Danio rerio tceb1b – transcription elongation factor B (SIII), polypeptide 1b

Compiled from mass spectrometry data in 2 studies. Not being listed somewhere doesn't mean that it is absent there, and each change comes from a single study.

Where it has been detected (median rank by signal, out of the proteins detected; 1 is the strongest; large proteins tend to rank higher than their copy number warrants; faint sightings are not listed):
  atrium	no. 870 of 5300 (1 study)
  ventricle	no. 900 of 5000 (1 study)
  larval trunk	no. 990 of 5700 (1 study)